PADI2 – Protein-arginine deiminase, Sus scrofa

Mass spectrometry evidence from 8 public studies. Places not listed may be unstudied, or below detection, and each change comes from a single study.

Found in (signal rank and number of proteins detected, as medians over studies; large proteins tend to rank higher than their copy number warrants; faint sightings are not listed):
• caudate nucleus	rank 290 of 5100 (1 study)
• pituitary gland	rank 400 of 6400 (1 study)
• cerebral cortex	rank 490 of 4600 (1 study)
• proximal colon	rank 630 of 3500 (1 study)
• endometrium	rank 900 of 5100 (1 study)
• heart	rank 1100 of 2400 (1 study)
• stomach pylorus	rank 1700 of 3000 (1 study)
• distal colon	rank 1700 of 3200 (1 study)
• left atrium	rank 2400 of 5200 (1 study)
• right atrium	rank 2600 of 5200 (1 study)
• lung	rank 3000 of 6100 (1 study)
• longissimus dorsi muscle	rank 2800 of 5100 (1 study)

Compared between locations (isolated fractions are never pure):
• gastrointestinal mucus of adult pig; jejunum vs proximal colon: 1.6-fold lower (n=3)